# Cathepsin D (A0ABI7W5T3), Felis catus

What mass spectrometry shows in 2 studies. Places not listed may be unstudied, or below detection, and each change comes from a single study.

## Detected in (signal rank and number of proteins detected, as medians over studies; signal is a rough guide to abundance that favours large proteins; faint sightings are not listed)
brain [no. 180 of 1300 (1 study)]
renal cortex [no. 310 of 2600 (1 study)]
renal medulla [no. 310 of 2400 (1 study)]